## Mus musculus Cul7 – Cullin-7 [Q8VE73]

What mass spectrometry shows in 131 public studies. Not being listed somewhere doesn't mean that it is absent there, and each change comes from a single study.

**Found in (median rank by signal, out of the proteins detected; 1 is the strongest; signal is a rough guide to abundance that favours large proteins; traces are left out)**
• MIN6 cells; rank 570 of 8300 (1 study)
• posterior presomitic mesoderm; rank 820 of 7400 (1 study)
• somites; rank 870 of 7500 (1 study)
• anterior presomitic mesoderm; rank 880 of 7500 (1 study)
• B16-F10 cells; rank 1000 of 7400 (1 study)
• embryo head; rank 1100 of 7400 (1 study)
• embryo; rank 1100 of 5700 (1 study)
• cortical astrocytes; rank 1200 of 6500 (1 study)
• head; rank 1200 of 5800 (1 study)
• pancreatic epithelial cells; rank 1300 of 5400 (1 study)
• NSC-34 cells; rank 1500 of 6300 (1 study)
• spermatogonia; rank 1500 of 5900 (2 studies, 930 to 2000)
• tail tendon; rank 1000 of 2300 (1 study)
• C2C12 myotubes; rank 1800 of 5300 (2 studies, 1600 to 1900)
• tenocytes; rank 1900 of 6200 (1 study)
• fibroblasts; rank 2000 of 6400 (2 studies, 700 to 3300)
• muscle stem cells; rank 2100 of 6900 (1 study)
• podocytes; rank 2300 of 7400 (1 study)
• gastruloids; rank 2100 of 5500 (1 study)
• neocortex; rank 2000 of 5100 (1 study)
• calvarial osteoblasts; rank 2000 of 4800 (1 study)
• cardiac outflow tract; rank 2300 of 6200 (1 study)
• embryonic fibroblasts; rank 2300 of 6400 (18 studies, middle half 1400 to 2600)
• B16 cells; rank 2300 of 5600 (1 study)
• primary neurons; rank 2900 of 9200 (1 study)
• Y1 cells; rank 1800 of 3400 (1 study)
• ovary; rank 2600 of 6900 (2 studies, 1800 to 3400)
• retinal progenitor cells; rank 2200 of 4700 (1 study)
• fetal liver HSPCs; rank 2000 of 3300 (1 study)
• spinal cord neural stem cells; rank 2500 of 5400 (1 study)
• granulosa cells; rank 2000 of 3200 (1 study)
• NIH-3T3 cells; rank 2800 of 5700 (3 studies, 2500 to 3300)
• skin fibroblasts; rank 2700 of 5400 (1 study)
• primary myoblasts; rank 2700 of 5000 (2 studies, 2600 to 2700)
• mIMCD3 cells; rank 2900 of 5400 (1 study)
• embryonic stem cells; rank 3100 of 5900 (14 studies, middle half 2400 to 3600)
• spinal cord stem cell cultures; rank 3600 of 7700 (1 study)
• C2C12 cells; rank 3200 of 6100 (2 studies)
• blood progenitor cells; rank 3800 of 8300 (1 study)
• spermatocytes; rank 3500 of 7000 (1 study)
• heart; rank 3300 of 6000 (2 studies, 2500 to 4100)
• heart left ventricle; rank 3100 of 5100 (1 study)
• Pfa1 cells; rank 2700 of 4100 (1 study)
• MEF cells; rank 3100 of 5100 (1 study)
• kidney; rank 3700 of 7500 (2 studies, 2700 to 4700)
• dorsal root ganglion; rank 4000 of 8800 (2 studies, 3300 to 4800)
• testis; rank 3700 of 7200 (3 studies, 3000 to 5400)
• pericytes; rank 3100 of 5000 (1 study)
• N9 microglia; rank 3500 of 6300 (1 study)
• lung adenocarcinoma cells; rank 3400 of 5500 (1 study)
• kidney glomerulus; rank 4300 of 8800 (1 study)
• lung; rank 4300 of 8400 (5 studies, 3600 to 6600)
• thoracic aorta; rank 4200 of 7900 (1 study)
• diaphragm; rank 3700 of 6100 (1 study)
• small cell lung cancer cells; rank 3600 of 5700 (1 study)
• visceral adipose tissue; rank 4500 of 8700 (1 study)
• subcutaneous adipose tissue; rank 4500 of 8700 (1 study)
• cortical neurons; rank 4500 of 8600 (1 study)
• sciatic nerve; rank 4100 of 7100 (2 studies, 3200 to 5000)
• E0771 cells; rank 3800 of 6000 (1 study)
• ML-1 cells; rank 4200 of 7000 (1 study)
• brown adipose tissue; rank 4500 of 7900 (1 study)
• lung fibroblasts; rank 4300 of 7100 (1 study)
• CD8+ T cells; rank 4500 of 7700 (3 studies, 1200 to 5400)
• lung tumor; rank 3900 of 5500 (1 study)
• Th2 cells; rank 4400 of 7200 (1 study)
• skeletal muscle; rank 4500 of 7500 (2 studies, 3800 to 5300)
• retina; rank 4800 of 7300 (1 study)
• glomeruli; rank 5500 of 9700 (1 study)
• striatum; rank 5300 of 8800 (1 study)
• brain; rank 5300 of 8300 (5 studies, 2800 to 6500)
• hippocampus; rank 5500 of 8000 (2 studies, 5200 to 5700)
• colon; rank 6200 of 8800 (3 studies, 3400 to 6200)

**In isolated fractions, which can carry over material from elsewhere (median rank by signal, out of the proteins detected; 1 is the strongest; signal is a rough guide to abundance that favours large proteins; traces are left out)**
• pancreas, soluble fraction; rank 570 of 4000 (1 study)
• primary myoblasts, cytoplasm; rank 620 of 3800 (1 study)

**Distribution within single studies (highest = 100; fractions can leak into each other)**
• dorsal root ganglion 100, sciatic nerve 38, dorsal spinal cord 10
• fractions of neural stem cells: cytosol 100, whole 63, nucleus 45

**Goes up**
• Igf2 GGCT motif deletion vs wild type, in C2C12 mouse myoblast cell lysates: 2.3×
• CD3/CD28 stimulation for 48 h vs not stimulated, Foxk1 knockout, in CD8+ T cells from wild-type mice: quantified only in KO 48 h (n=4)
• DSS colitis day 10 vs healthy, in decellularized extracellular matrix of colon from mice: 1.6× (n=5)
• 24 h of epiblast-like cell induction vs untreated, in mouse embryonic stem cells (E14TG2a) differentiated towards epiblast-like cells: 2.2× (n=4)
• 72 h of epiblast-like cell induction vs untreated, in mouse embryonic stem cells (E14TG2a) differentiated towards epiblast-like cells: 1.5× (n=4)
• serum/LIF steady state vs 2iL ground state, in mouse E14Tg2a embryonic stem cells: 2.4× (n=3)
• 2iL to serum/LIF for 1 day vs 2iL, in mouse E14Tg2a embryonic stem cells: 2× (n=3)
• 48 h vs 0 h, in mouse embryonic stem cell-derived gastruloids: 3.7× (n=3)
• 72 h vs 0 h, in mouse embryonic stem cell-derived gastruloids: 6.7× (n=3)
• 96 h vs 0 h, in mouse embryonic stem cell-derived gastruloids: 7.2× (n=3)
• 120 h vs 0 h, in mouse embryonic stem cell-derived gastruloids: 8.8× (n=3)
• Rbm20 P635L knock-in vs wild type, in NP-40 soluble fraction of left ventricles of 14-17 week old mice: 1.3× (n=6)
• Rbm20 R636Q knock-in vs wild type, in NP-40 soluble fraction of left ventricles of 14-17 week old mice: 1.5× (n=6)
• liver-specific Uox knockout vs control, in kidney of mice with hepatocyte-specific Uox deletion and control mice: quantified only in Uox cko (n=6)
• cerulein-induced acute pancreatitis vs sham, in pancreas of mice: 1.8× (n=6)
• Pkp2 conditional knockout vs control, in right ventricle of mice: 1.3× (n=5)
• early pachytene vs zygotene spermatocytes, in sorted male germ cells from mouse testis: 2.7× (n=3)
• pathogenic Th2 (TSLP + anti-GITR) vs classical Th2 polarisation, in HDAC1 knockout cells, in in vitro polarised CD4+ T cells from spleen and lymph nodes of mice: 1.4× (n=4)
• HDAC1 knockout vs wild type, under classical Th2 polarisation, in in vitro polarised CD4+ T cells from spleen and lymph nodes of mice: 1.4× (n=4)

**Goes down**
• sorafenib vs DMSO, in C2C12 mouse myotubes: 2.8× (n=3)
• Acly shRNA knockdown vs control, in mouse C3H10T1/2 cells: 1.5× (n=3)
• wild-type C. rodentium-attached cells (6 dpi) vs uninfected, in EpCAM+ colonic epithelial cells sorted from distal colon of C57BL/6 mice: 1.5× (n=3)
• CRM12 C. rodentium-attached cells (6 dpi) vs uninfected, in EpCAM+ colonic epithelial cells sorted from distal colon of C57BL/6 mice: 1.5× (n=3)
• CYLD-deficient vs wild-type, day 3 of reprogramming, in mouse embryonic fibroblasts and early iPSC colonies during reprogramming with Yamanaka factors: 1.6× (n=3)
• day 3 vs day 0 of reprogramming, wild-type, in mouse embryonic fibroblasts and early iPSC colonies during reprogramming with Yamanaka factors: 1.6× (n=3)
• day 3 vs day 0 of reprogramming, CYLD-deficient, in mouse embryonic fibroblasts and early iPSC colonies during reprogramming with Yamanaka factors: 1.7× (n=3)
• Clpp knockout vs control, both with non-targeting siRNA, in immortalized mouse embryonic fibroblasts: 1.7× (n=3)
• Clpp knockout plus Lonp1 knockdown vs control, in immortalized mouse embryonic fibroblasts: 1.9× (n=3)
• CHIR99021 only (PD0325901 withdrawn) for 1 day vs 2iL, in mouse E14Tg2a embryonic stem cells: 1.6× (n=3)
• CHIR99021 only (PD0325901 withdrawn) for 3 days vs 2iL, in mouse E14Tg2a embryonic stem cells: 2.4× (n=3)
• 4 weeks vs 1 week of age, in kidney of C57BL/6J mice: 3.7× (n=10)
• low arginine vs normal arginine medium, both with DMSO, in mouse MBEC4 brain microvascular endothelial cells: 1.6× (n=3)
• low arginine vs normal arginine medium, both with GCN2iB, in mouse MBEC4 brain microvascular endothelial cells: 1.9× (n=3)
• day 21 vs day 7 of osteogenic differentiation, in matrix vesicles isolated from extracellular matrix of MC3T3-E1 mouse osteoblast cultures: 2.3× (n=3)
• E15.5 vs E14, in neocortex lysate of CD-1 mice: 3.3× (n=3)
• 14-week-old vs 4-week-old females, in sciatic nerve of C57BL/6J mice: 1.7× (n=3)
• zygotene vs leptotene spermatocytes, in sorted male germ cells from mouse testis: 9.8× (n=3)
• 4 weeks vs 1 week of age, in spleen of C57BL/6J mice: 1.8× (n=10)

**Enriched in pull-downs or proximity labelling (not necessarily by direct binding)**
• wild-type bait pull-down vs control pull-down, in affinity pull-downs from cultured mouse cells: 6.3× (n=3)
• C15-TurboID proximity labeling vs 802-TurboID control, in streptavidin pull-downs from mouse cells expressing ectromelia virus C15 protein constructs: 3.6× (n=5)
• TRF2 ChIP vs IgG ChIP, in ChIP pull-downs of crosslinked chromatin from mouse R1E embryonic stem cells: 130× (n=4)
• KLF5 antibody pull-down vs IgG control, in anti-KLF5 and control IgG immunoprecipitations from mouse trophoblast stem cells: quantified only in TSC KLF5 (n=3)

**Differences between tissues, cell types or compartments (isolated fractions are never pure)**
• dorsal spinal cord vs dorsal root ganglia, in Mus musculus: 10× lower (n=6)
• RFP-positive vs reporter-negative cells, in FACS-sorted cells from mouse embryonic stem cell-derived gastruloids: 1.5× higher (n=3)
• nucleus vs cytosol, in mouse neural stem cells: 2.1× lower (n=4)